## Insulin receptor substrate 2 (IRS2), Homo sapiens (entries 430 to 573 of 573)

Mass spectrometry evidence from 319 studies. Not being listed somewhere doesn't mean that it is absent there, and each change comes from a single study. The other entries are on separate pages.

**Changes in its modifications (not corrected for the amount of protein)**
  S391 phosphorylation (Q9Y4H2): SCF (8 min) vs untreated [human skin-derived mast cells cultured from foreskin tissue]: 2.2-fold higher (n=3)
  S391 phosphorylation (Q9Y4H2): SCF (30 min) vs untreated [human skin-derived mast cells cultured from foreskin tissue]: 2.3-fold higher (n=3)
  S391 phosphorylation (Q9Y4H2): hypoxia and glucose deprivation vs normoxia and glucose-replete [human T24 bladder cancer cells]: 2.6-fold higher (n=3)
  S391 phosphorylation (Q9Y4H2): 10 µM ALGERNON (72 h) vs untreated [human U251 glioblastoma cells]: 2.1-fold higher (n=4)
  S515 phosphorylation (Q9Y4H2): 2 µM rosiglitazone vs solvent control [differentiated human SGBS adipocytes at day 12]: 3.4-fold lower (n=4)
  S515 phosphorylation (Q9Y4H2): differentiated adipocytes (solvent) vs preadipocytes [differentiated human SGBS adipocytes at day 12 vs human SGBS preadipocytes]: quantified only in solvent (n=4)
  S518 phosphorylation (Q9Y4H2): DYRK1A(WT)-SFB overexpression vs parental [human RPE-1 retinal pigment epithelial cells]: 1.9-fold higher (n=4)
  S518 phosphorylation (Q9Y4H2): kinase-dead DYRK1A(K188R)-SFB vs wild-type DYRK1A-SFB overexpression [human RPE-1 retinal pigment epithelial cells]: 2-fold lower (n=4)
  S518 phosphorylation (Q9Y4H2): 2 µM rosiglitazone vs solvent control [differentiated human SGBS adipocytes at day 12]: 3.4-fold lower (n=4)
  S518 phosphorylation (Q9Y4H2): differentiated adipocytes (solvent) vs preadipocytes [differentiated human SGBS adipocytes at day 12 vs human SGBS preadipocytes]: 3.3-fold higher (n=4)
  S523 phosphorylation (Q9Y4H2): DYRK1A(WT)-SFB overexpression vs parental [human RPE-1 retinal pigment epithelial cells]: 1.9-fold higher (n=4)
  S523 phosphorylation (Q9Y4H2): kinase-dead DYRK1A(K188R)-SFB vs wild-type DYRK1A-SFB overexpression [human RPE-1 retinal pigment epithelial cells]: 1.8-fold lower (n=4)
  S523 phosphorylation (Q9Y4H2): 10 µM ALGERNON (72 h) vs untreated [human U251 glioblastoma cells]: 1.9-fold higher (n=4)
  S560 phosphorylation (Q9Y4H2): CRP-XL (10 µg/ml, 5 min) vs resting [washed blood platelets from healthy adult volunteers]: 1.5-fold higher (n=5)
  S560 phosphorylation (Q9Y4H2): 10% serum (10 min) vs untreated [human HaCaT cells]: 2.6-fold higher (n=4)
  S560 phosphorylation (Q9Y4H2): monkeypox virus infection (12 h) vs mock [human foreskin fibroblast HFF-1 cells]: 2.9-fold higher (n=5)
  S560 phosphorylation (Q9Y4H2): long-term oestrogen deprivation (LTED) vs estradiol-supplemented wild type [human MCF7 breast cancer cells]: 3.5-fold higher (n=3)
  S560 phosphorylation (Q9Y4H2): tamoxifen-resistant (TAMR) vs parental, both serum-starved and unstimulated [human MCF7 breast cancer cells]: 4.9-fold lower (n=3)
  S560 phosphorylation (Q9Y4H2): 500 nM HSND80 (4 h) vs DMSO [human MDA-MB-231 breast cancer cells]: 3.8-fold lower (n=4)
  S560 phosphorylation (Q9Y4H2): DYRK1B-SFB overexpression (doxycycline, 36 h) vs DYRK1B control line [human RPE1 epithelial cells]: 1.5-fold higher (n=2)
  S560 phosphorylation (Q9Y4H2): DYRK1A(WT)-SFB overexpression vs parental [human RPE-1 retinal pigment epithelial cells]: 1.4-fold higher (n=4)
  S560 phosphorylation (Q9Y4H2): kinase-dead DYRK1A(K188R)-SFB vs wild-type DYRK1A-SFB overexpression [human RPE-1 retinal pigment epithelial cells]: 1.3-fold lower (n=4)
  S560 phosphorylation (Q9Y4H2): 2 µM rosiglitazone vs solvent control [differentiated human SGBS adipocytes at day 12]: 15-fold higher (n=4)
  S560 phosphorylation (Q9Y4H2): differentiated adipocytes (solvent) vs preadipocytes [differentiated human SGBS adipocytes at day 12 vs human SGBS preadipocytes]: 28-fold lower (n=4)
  S560 phosphorylation (Q9Y4H2): LB-100 (4 µM, 12 h) vs untreated [human SW-480 colorectal adenocarcinoma cells]: 3.5-fold higher (n=4)
  S560 phosphorylation (Q9Y4H2): 10 µM ALGERNON (72 h) vs untreated [human U251 glioblastoma cells]: 1.9-fold higher (n=4)
  S577 phosphorylation (Q9Y4H2): hypoxia and glucose deprivation vs normoxia and glucose-replete [human 5637 bladder cancer cells]: 2.5-fold higher (n=3)
  S577 phosphorylation (Q9Y4H2): 500 nM HSND80 (4 h) vs DMSO [human MDA-MB-231 breast cancer cells]: 3.9-fold lower (n=4)
  S577 phosphorylation (Q9Y4H2): 10% serum (10 min) vs untreated [human MIA PaCa-2 cells]: 1.6-fold higher (n=4)
  S577 phosphorylation (Q9Y4H2): cisplatin for 24 h vs untreated, V5-CT45 cells [human OVCAR5 ovarian cancer cells]: 3.1-fold lower (n=4)
  S577 phosphorylation (Q9Y4H2): DYRK1B-SFB overexpression (doxycycline, 36 h) vs DYRK1B control line [human RPE1 epithelial cells]: 2.9-fold higher (n=2)
  S577 phosphorylation (Q9Y4H2): DYRK1A(WT)-SFB overexpression vs parental [human RPE-1 retinal pigment epithelial cells]: 2-fold higher (n=4)
  S577 phosphorylation (Q9Y4H2): kinase-dead DYRK1A(K188R)-SFB vs wild-type DYRK1A-SFB overexpression [human RPE-1 retinal pigment epithelial cells]: 1.9-fold lower (n=4)
  S577 phosphorylation (Q9Y4H2): 2 µM rosiglitazone vs solvent control [differentiated human SGBS adipocytes at day 12]: 2-fold higher (n=4)
  S577 phosphorylation (Q9Y4H2): differentiated adipocytes (solvent) vs preadipocytes [differentiated human SGBS adipocytes at day 12 vs human SGBS preadipocytes]: 2.6-fold lower (n=4)
  S577 phosphorylation (Q9Y4H2): insulin (10 nM, 15 min) vs unstimulated [human SH-SY5Y neuroblastoma cells, serum-starved for 4 h]: 4.3-fold higher (n=5)
  S577 phosphorylation (Q9Y4H2): IGF-1 (10 nM, 15 min) vs unstimulated [human SH-SY5Y neuroblastoma cells, serum-starved for 4 h]: 4.4-fold higher (n=6)
  S577 phosphorylation (Q9Y4H2): 1Ins analog (10 nM, 15 min) vs unstimulated [human SH-SY5Y neuroblastoma cells, serum-starved for 4 h]: 4.8-fold higher (n=6)
  S577 phosphorylation (Q9Y4H2): LB-100 (4 µM, 12 h) vs untreated [human SW-480 colorectal adenocarcinoma cells]: 1.6-fold higher (n=4)
  S577 phosphorylation (Q9Y4H2): 10 µM ALGERNON (72 h) vs untreated [human U251 glioblastoma cells]: 3.1-fold higher (n=4)
  S594 phosphorylation (Q9Y4H2): hypoxia and glucose deprivation vs normoxia and glucose-replete [human 5637 bladder cancer cells]: 2.7-fold higher (n=3)
  S594 phosphorylation (Q9Y4H2): copanlisib plus subasumstat (24 h) vs vehicle control (24 h) [human pancreatic ductal adenocarcinoma cells]: 1.6-fold lower (n=3)
  S594 phosphorylation (Q9Y4H2): DYRK1B-SFB overexpression (doxycycline, 36 h) vs DYRK1B control line [human RPE1 epithelial cells]: 1.5-fold higher (n=2)
  S594 phosphorylation (Q9Y4H2): 10 µM ALGERNON (72 h) vs untreated [human U251 glioblastoma cells]: 2.4-fold higher (n=4)
  S608 phosphorylation (Q9Y4H2): MRTX1257 (24 h) vs DMSO [human NCI-H358 lung cancer cells]: 2.4-fold lower (n=4)
  S608 phosphorylation (Q9Y4H2): cisplatin for 24 h vs untreated, V5 control cells [human OVCAR5 ovarian cancer cells]: 1.7-fold lower (n=4)
  S608 phosphorylation (Q9Y4H2): cisplatin for 24 h vs untreated, V5-CT45 cells [human OVCAR5 ovarian cancer cells]: 2.1-fold lower (n=4)
  S608 phosphorylation (Q9Y4H2): brigatinib (2.5 µM, 24 h) vs untreated [human OVCAR-8 ovarian cancer cells]: 2.3-fold lower (n=3)
  S608 phosphorylation (Q9Y4H2): USP7 inhibitor (2 h) vs untreated [human retinal pigment epithelial cells]: 2.1-fold lower (n=3)
  S608 phosphorylation (Q9Y4H2): USP7 inhibitor (4 h) vs untreated [human retinal pigment epithelial cells]: 1.6-fold lower (n=2)
  S608 phosphorylation (Q9Y4H2): DYRK1B-SFB overexpression (doxycycline, 36 h) vs DYRK1B control line [human RPE1 epithelial cells]: 1.6-fold higher (n=2)
  S608 phosphorylation (Q9Y4H2): DYRK1A(WT)-SFB overexpression vs parental [human RPE-1 retinal pigment epithelial cells]: 2.1-fold higher (n=4)
  S608 phosphorylation (Q9Y4H2): kinase-dead DYRK1A(K188R)-SFB vs wild-type DYRK1A-SFB overexpression [human RPE-1 retinal pigment epithelial cells]: 1.7-fold lower (n=4)
  S608 phosphorylation (Q9Y4H2): 4 days vs 0 min of differentiation [human pluripotent stem cells differentiating into cerebral organoids]: 1.5-fold lower (n=4)
  S608 phosphorylation (Q9Y4H2): LB-100 (4 µM, 12 h) vs untreated [human SW-480 colorectal adenocarcinoma cells]: 1.7-fold higher (n=4)
  S620 phosphorylation (Q9Y4H2): MRTX1257 (24 h) vs DMSO [human NCI-H358 lung cancer cells]: 1.7-fold lower (n=4)
  S620 phosphorylation (Q9Y4H2): USP7 inhibitor (4 h) vs untreated [human retinal pigment epithelial cells]: 1.4-fold lower (n=2)
  S620 phosphorylation (Q9Y4H2): DYRK1A(WT)-SFB overexpression vs parental [human RPE-1 retinal pigment epithelial cells]: 1.8-fold higher (n=4)
  S620 phosphorylation (Q9Y4H2): kinase-dead DYRK1A(K188R)-SFB vs wild-type DYRK1A-SFB overexpression [human RPE-1 retinal pigment epithelial cells]: 1.4-fold lower (n=4)
  S620 phosphorylation (Q9Y4H2): differentiated adipocytes (solvent) vs preadipocytes [differentiated human SGBS adipocytes at day 12 vs human SGBS preadipocytes]: 49-fold lower (n=4)
  S620 phosphorylation (Q9Y4H2): SCF (8 min) vs untreated [human skin-derived mast cells cultured from skin]: 2.1-fold higher (n=3)
  S620 phosphorylation (Q9Y4H2): SCF (30 min) vs untreated [human skin-derived mast cells cultured from skin]: 3.2-fold higher (n=3)
  S620 phosphorylation (Q9Y4H2): SCF (8 min) vs untreated [human skin-derived mast cells cultured from foreskin tissue]: 2.1-fold higher (n=3)
  S620 phosphorylation (Q9Y4H2): SCF (30 min) vs untreated [human skin-derived mast cells cultured from foreskin tissue]: 3.2-fold higher (n=3)
  S679 phosphorylation (Q9Y4H2): 30 min anti-IgM stimulation vs unstimulated, both with DMSO solvent [human BL-2 Burkitt lymphoma cells]: 1.7-fold higher (n=2)
  S679 phosphorylation (Q9Y4H2): CRP-XL (10 µg/ml, 5 min) vs resting [washed blood platelets from healthy adult volunteers]: 2-fold higher (n=5)
  S679 phosphorylation (Q9Y4H2): 10% serum (10 min) vs untreated [human BT-474 cells]: 23-fold higher (n=4)
  S679 phosphorylation (Q9Y4H2): 10% serum (10 min) vs untreated [human cardiac myocytes (HCM) in culture]: 2-fold higher (n=4)
  S679 phosphorylation (Q9Y4H2): 10% serum (10 min) vs untreated [human DLD-1 cells]: 43-fold higher (n=4)
  S679 phosphorylation (Q9Y4H2): 10% serum (10 min) vs untreated [human HaCaT cells]: 39-fold higher (n=4)
  S679 phosphorylation (Q9Y4H2): 10% serum (10 min) vs untreated [human ML-1 cells]: 3.4-fold higher (n=4)
  S679 phosphorylation (Q9Y4H2): DYRK1A(WT)-SFB overexpression vs parental [human RPE-1 retinal pigment epithelial cells]: 1.5-fold higher (n=4)
  S679 phosphorylation (Q9Y4H2): SCF (8 min) vs untreated [human skin-derived mast cells cultured from skin]: quantified only in SCF 8 min (n=3)
  S679 phosphorylation (Q9Y4H2): SCF (30 min) vs untreated [human skin-derived mast cells cultured from skin]: quantified only in SCF 30 min (n=3)
  S679 phosphorylation (Q9Y4H2): SCF (8 min) vs untreated [human skin-derived mast cells cultured from foreskin tissue]: quantified only in SCF 8 min (n=3)
  S679 phosphorylation (Q9Y4H2): SCF (30 min) vs untreated [human skin-derived mast cells cultured from foreskin tissue]: quantified only in SCF 30 min (n=3)
  S679 phosphorylation (Q9Y4H2): trametinib (1 µM, 2 h) vs DMSO [human WM239a melanoma cells stably expressing BRAF V600E]: 2.5-fold lower (n=4)
  S679 and/or S682 phosphorylation (Q9Y4H2): 2 µM rosiglitazone vs solvent control [differentiated human SGBS adipocytes at day 12]: 1.5-fold lower (n=4)
  S679 and/or S682 phosphorylation (Q9Y4H2): differentiated adipocytes (solvent) vs preadipocytes [differentiated human SGBS adipocytes at day 12 vs human SGBS preadipocytes]: 4.1-fold higher (n=4)
  S731 phosphorylation (Q9Y4H2): lapatinib (24 h) vs DMSO [human OE19 oesophageal adenocarcinoma cells]: 1.6-fold higher (n=3)
  S731 phosphorylation (Q9Y4H2): DYRK1A(WT)-SFB overexpression vs parental [human RPE-1 retinal pigment epithelial cells]: 1.5-fold higher (n=4)
  S731 phosphorylation (Q9Y4H2): kinase-dead DYRK1A(K188R)-SFB vs wild-type DYRK1A-SFB overexpression [human RPE-1 retinal pigment epithelial cells]: 1.6-fold lower (n=4)
  S731 phosphorylation (Q9Y4H2): LB-100 (4 µM, 12 h) vs untreated [human SW-480 colorectal adenocarcinoma cells]: 1.6-fold higher (n=4)
  S736 phosphorylation (Q9Y4H2): 14H SGK inhibitor vs DMSO, both with IGF1 [human HEK293 cells]: 1.3-fold higher (n=3)
  S736 phosphorylation (Q9Y4H2): DYRK1A(WT)-SFB overexpression vs parental [human RPE-1 retinal pigment epithelial cells]: 1.4-fold higher (n=4)
  S736 phosphorylation (Q9Y4H2): kinase-dead DYRK1A(K188R)-SFB vs wild-type DYRK1A-SFB overexpression [human RPE-1 retinal pigment epithelial cells]: 1.4-fold lower (n=4)
  S770 phosphorylation (Q9Y4H2): cisplatin for 24 h vs untreated, V5 control cells [human OVCAR5 ovarian cancer cells]: 1.9-fold lower (n=4)
  S805 phosphorylation (Q9Y4H2): 10% serum (10 min) vs untreated [human ML-1 cells]: 2.7-fold lower (n=4)
  S805 phosphorylation (Q9Y4H2): differentiated adipocytes (solvent) vs preadipocytes [differentiated human SGBS adipocytes at day 12 vs human SGBS preadipocytes]: quantified only in preadipocytes (n=4)
  S828 phosphorylation (Q9Y4H2): 10% serum (10 min) vs untreated [human cardiac myocytes (HCM) in culture]: 1.7-fold lower (n=4)
  S894 phosphorylation (Q9Y4H2): 2 µM rosiglitazone vs solvent control [differentiated human SGBS adipocytes at day 12]: 2.9-fold higher (n=4)
  S915 phosphorylation (Q9Y4H2): hypoxia and glucose deprivation vs normoxia and glucose-replete [human 5637 bladder cancer cells]: 3.6-fold higher (n=3)
  S915 phosphorylation (Q9Y4H2): 10 µM ALGERNON (72 h) vs untreated [human U251 glioblastoma cells]: 2.4-fold higher (n=4)
  S973 phosphorylation (Q9Y4H2): MRTX1257 (24 h) vs DMSO [human NCI-H358 lung cancer cells]: 1.7-fold lower (n=4)
  S973 phosphorylation (Q9Y4H2): 1 day vs 0 min of differentiation [human pluripotent stem cells differentiating into cerebral organoids]: 1.4-fold lower (n=4)
  S973 phosphorylation (Q9Y4H2): 4 days vs 0 min of differentiation [human pluripotent stem cells differentiating into cerebral organoids]: 1.6-fold lower (n=4)
  S973 phosphorylation (Q9Y4H2): 8 days vs 0 min of differentiation [human pluripotent stem cells differentiating into cerebral organoids]: 1.4-fold lower (n=4)
  S973 phosphorylation (Q9Y4H2): 10 µM ALGERNON (72 h) vs untreated [human U251 glioblastoma cells]: 3.2-fold higher (n=4)
  S985 phosphorylation (Q9Y4H2): 10 µM ALGERNON (72 h) vs untreated [human U251 glioblastoma cells]: 2.6-fold higher (n=4)
  T1202 phosphorylation (Q9Y4H2): CRP-XL (10 µg/ml, 5 min) vs resting [washed blood platelets from healthy adult volunteers]: 1.6-fold higher (n=5)
  T1202 phosphorylation (Q9Y4H2): 10% serum (10 min) vs untreated [human ML-1 cells]: 2.3-fold higher (n=4)
  T1202 phosphorylation (Q9Y4H2): 2 µM rosiglitazone vs solvent control [differentiated human SGBS adipocytes at day 12]: 2.3-fold lower (n=4)
  T1202 phosphorylation (Q9Y4H2): 10 µM ALGERNON (72 h) vs untreated [human U251 glioblastoma cells]: 2.3-fold higher (n=4)
  T350 phosphorylation (Q9Y4H2): 10% serum (10 min) vs untreated [human ML-1 cells]: 2.6-fold lower (n=4)
  T350 phosphorylation (Q9Y4H2): DYRK1A(WT)-SFB overexpression vs parental [human RPE-1 retinal pigment epithelial cells]: 1.7-fold higher (n=4)
  T350 phosphorylation (Q9Y4H2): 2 µM rosiglitazone vs solvent control [differentiated human SGBS adipocytes at day 12]: 5.8-fold lower (n=4)
  T350 phosphorylation (Q9Y4H2): differentiated adipocytes (solvent) vs preadipocytes [differentiated human SGBS adipocytes at day 12 vs human SGBS preadipocytes]: 14-fold higher (n=4)
  T363 phosphorylation (Q9Y4H2): DYRK1A(WT)-SFB overexpression vs parental [human RPE-1 retinal pigment epithelial cells]: 1.7-fold higher (n=4)
  T404 phosphorylation (Q9Y4H2): DYRK1A(WT)-SFB overexpression vs parental [human RPE-1 retinal pigment epithelial cells]: 1.4-fold higher (n=4)
  T404 phosphorylation (Q9Y4H2): kinase-dead DYRK1A(K188R)-SFB vs wild-type DYRK1A-SFB overexpression [human RPE-1 retinal pigment epithelial cells]: 1.4-fold lower (n=4)
  T520 phosphorylation (Q9Y4H2): RICTOR shRNA vs scrambled shRNA, both not irradiated [human ACHN kidney cancer cells with RICTOR shRNA vs human ACHN kidney cancer cells with scrambled shRNA]: 3.3-fold lower (n=4)
  T520 phosphorylation (Q9Y4H2): CRP-XL (10 µg/ml, 5 min) vs resting [washed blood platelets from healthy adult volunteers]: 1.7-fold lower (n=5)
  T520 phosphorylation (Q9Y4H2): 10% serum (10 min) vs untreated [human DLD-1 cells]: 1.5-fold lower (n=4)
  T520 phosphorylation (Q9Y4H2): MRTX1257 (24 h) vs DMSO [human NCI-H358 lung cancer cells]: 1.5-fold lower (n=4)
  T520 phosphorylation (Q9Y4H2): USP7 inhibitor (4 h) vs untreated [human retinal pigment epithelial cells]: 1.5-fold lower (n=2)
  T520 phosphorylation (Q9Y4H2): okadaic acid vs untreated [human retinal pigment epithelial cells]: 2.4-fold lower (n=3)
  T520 phosphorylation (Q9Y4H2): DYRK1A(WT)-SFB overexpression vs parental [human RPE-1 retinal pigment epithelial cells]: 1.9-fold higher (n=4)
  T520 phosphorylation (Q9Y4H2): kinase-dead DYRK1A(K188R)-SFB vs wild-type DYRK1A-SFB overexpression [human RPE-1 retinal pigment epithelial cells]: 2-fold lower (n=4)
  T520 phosphorylation (Q9Y4H2): 2 µM rosiglitazone vs solvent control [differentiated human SGBS adipocytes at day 12]: 1.5-fold lower (n=4)
  T520 phosphorylation (Q9Y4H2): differentiated adipocytes (solvent) vs preadipocytes [differentiated human SGBS adipocytes at day 12 vs human SGBS preadipocytes]: 3.9-fold higher (n=4)
  T520 phosphorylation (Q9Y4H2): 4 days vs 0 min of differentiation [human pluripotent stem cells differentiating into cerebral organoids]: 1.5-fold lower (n=4)
  T520 phosphorylation (Q9Y4H2): 10 µM ALGERNON (72 h) vs untreated [human U251 glioblastoma cells]: 1.8-fold higher (n=4)
  T520 and/or T527 phosphorylation (Q9Y4H2): monkeypox virus infection (12 h) vs mock [human foreskin fibroblast HFF-1 cells]: 2.3-fold lower (n=5)
  T527 phosphorylation (Q9Y4H2): 10% serum (10 min) vs untreated [human cardiac myocytes (HCM) in culture]: 1.7-fold higher (n=4)
  T527 phosphorylation (Q9Y4H2): 10% serum (10 min) vs untreated [human ML-1 cells]: 1.7-fold higher (n=4)
  T527 phosphorylation (Q9Y4H2): DYRK1B-SFB overexpression (doxycycline, 36 h) vs DYRK1B control line [human RPE1 epithelial cells]: 1.5-fold lower (n=2)
  T527 phosphorylation (Q9Y4H2): DYRK1A(WT)-SFB overexpression vs parental [human RPE-1 retinal pigment epithelial cells]: 1.4-fold higher (n=4)
  T527 phosphorylation (Q9Y4H2): 1Ins analog (10 nM, 15 min) vs unstimulated [human SH-SY5Y neuroblastoma cells, serum-starved for 4 h]: 2.6-fold higher (n=6)
  T527 phosphorylation (Q9Y4H2): 10 µM ALGERNON (72 h) vs untreated [human U251 glioblastoma cells]: 1.9-fold higher (n=4)
  T713 phosphorylation (Q9Y4H2): 10% serum (10 min) vs untreated [human ML-1 cells]: 2.6-fold higher (n=4)
  T779 phosphorylation (Q9Y4H2): cisplatin for 24 h vs untreated, V5-CT45 cells [human OVCAR5 ovarian cancer cells]: 2.1-fold lower (n=4)
  Y576 phosphorylation (Q9Y4H2): 1Ins analog (10 nM, 15 min) vs unstimulated [human SH-SY5Y neuroblastoma cells, serum-starved for 4 h]: quantified only in 1Ins analog (n=6)
  Y598 phosphorylation (Q9Y4H2): 1Ins analog (10 nM, 15 min) vs unstimulated [human SH-SY5Y neuroblastoma cells, serum-starved for 4 h]: quantified only in 1Ins analog (n=6)
  Y598 phosphorylation (Q9Y4H2): regorafenib, selumetinib, vemurafenib and GDC-0994 combination vs vehicle [human SW620 colorectal carcinoma cells]: 1.9-fold lower (n=2)
  Y653 phosphorylation (Q9Y4H2): 10% serum (10 min) vs untreated [human cardiac myocytes (HCM) in culture]: 9-fold lower (n=4)
  Y653 phosphorylation (Q9Y4H2): 10% serum (10 min) vs untreated [human DLD-1 cells]: 49-fold lower (n=4)
  Y653 phosphorylation (Q9Y4H2): 1Ins analog (10 nM, 15 min) vs unstimulated [human SH-SY5Y neuroblastoma cells, serum-starved for 4 h]: quantified only in 1Ins analog (n=6)
  Y675 tyrosine phosphorylation (Q9Y4H2): CSK inhibitor (120 min) vs DMSO [human HBL1 B-cell lymphoma cells]: 1.7-fold lower (n=3)
  Y675 phosphorylation (Q9Y4H2): 1Ins analog (10 nM, 15 min) vs unstimulated [human SH-SY5Y neuroblastoma cells, serum-starved for 4 h]: quantified only in 1Ins analog (n=6)
  Y675 phosphorylation (Q9Y4H2): regorafenib, selumetinib, vemurafenib and GDC-0994 combination vs vehicle [human SW620 colorectal carcinoma cells]: 2.1-fold higher (n=2)
  Y823 phosphorylation (Q9Y4H2): 1Ins analog (10 nM, 15 min) vs unstimulated [human SH-SY5Y neuroblastoma cells, serum-starved for 4 h]: quantified only in 1Ins analog (n=6)
  Y823 phosphorylation (Q9Y4H2): regorafenib, selumetinib, vemurafenib and GDC-0994 combination vs vehicle [human SW620 colorectal carcinoma cells]: 1.7-fold higher (n=2)
  Y919 phosphorylation (Q9Y4H2): 1Ins analog (10 nM, 15 min) vs unstimulated [human SH-SY5Y neuroblastoma cells, serum-starved for 4 h]: quantified only in 1Ins analog (n=6)
  Y978 phosphorylation (Q9Y4H2): regorafenib, selumetinib, vemurafenib and GDC-0994 combination vs vehicle [human SW620 colorectal carcinoma cells]: 1.7-fold higher (n=2)